Uncharacterized protein (5563787) in Aedes aegypti

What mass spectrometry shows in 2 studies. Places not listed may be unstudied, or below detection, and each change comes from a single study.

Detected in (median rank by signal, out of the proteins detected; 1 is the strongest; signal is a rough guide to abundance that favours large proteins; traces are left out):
testis (Aedes aegypti with Wolbachia pipientis): rank 120 of 2400 (1 study)
Aag-2 cells (Aedes aegypti with Chikungunya virus): rank 160 of 1300 (1 study)
Aag-2 cells: rank 220 of 1400 (1 study)

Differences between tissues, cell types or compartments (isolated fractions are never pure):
early embryo vs testis [Aedes aegypti]: quantified only in testis (n=3)